== AKAP12 (Uncharacterized protein) in Cavia porcellus [H0V5Q1] ==

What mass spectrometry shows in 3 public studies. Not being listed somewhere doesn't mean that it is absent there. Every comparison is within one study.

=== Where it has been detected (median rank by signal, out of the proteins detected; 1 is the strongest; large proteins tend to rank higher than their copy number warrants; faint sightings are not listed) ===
• choroid; #15 of 6700 (1 study)
• sclera; #22 of 6100 (1 study)
• retina; #200 of 6600 (1 study)
• cochlea; #630 of 1300 (1 study)

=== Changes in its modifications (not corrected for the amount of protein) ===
• S1601 phosphorylation (XP_003468528.1): left ventricle free wall of guinea pig hearts | aortic constriction plus isoproterenol heart failure vs sham control | 1.3-fold lower (n=4)